Complement C1q C chain (C1QC), Sus scrofa

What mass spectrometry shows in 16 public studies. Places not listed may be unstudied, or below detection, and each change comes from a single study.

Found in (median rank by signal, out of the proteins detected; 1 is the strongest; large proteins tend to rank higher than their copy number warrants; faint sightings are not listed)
  blood plasma | rank 84 of 1000 (1 study)
  articular cartilage | rank 93 of 520 (1 study)
  blood serum | rank 120 of 320 (1 study)
  cerebrospinal fluid | rank 240 of 740 (1 study)
  lung | rank 790 of 2800 (2 studies, 460 to 1100)
  breast | rank 990 of 2200 (1 study)
  lung | rank 1700 of 6100 (1 study)
  liver | rank 1700 of 5600 (1 study)
  proximal colon | rank 1400 of 3500 (1 study)
  fermented sausage (Sus scrofa with Lactococcus lactis) | rank 1100 of 1900 (1 study)
  small intestine submucosa | rank 900 of 1300 (1 study)
  cecum | rank 1500 of 3500 (1 study)
  distal colon | rank 1800 of 3200 (1 study)
  lung lower lobe | rank 1800 of 3200 (1 study)
  right atrium | rank 2500 of 5200 (1 study)
  lung upper lobe | rank 1900 of 2900 (1 study)
  right ventricle | rank 3200 of 5000 (1 study)
  left atrium | rank 3400 of 5200 (1 study)

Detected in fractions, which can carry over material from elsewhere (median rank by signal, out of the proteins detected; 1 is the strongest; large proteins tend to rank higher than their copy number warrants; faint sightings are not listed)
  blood plasma, depleted of abundant proteins | rank 240 of 1100 (1 study)

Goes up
  skeletal muscle (tibialis cranialis) of 3.5-month-old pigs | Duchenne muscular dystrophy model (DMD exon 52 deletion) vs wild type | 2.5-fold (n=3)

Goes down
  blood plasma of female Yorkshire pigs depleted of abundant proteins, 36 h into the experiment | abdominal sepsis with early APRV vs sham laparotomy | 2.1-fold (n=4)
  lung biopsies of anaesthetised Yorkshire pigs | endpoint after lavage and harmful ventilation vs before injury | 4.4-fold (n=2)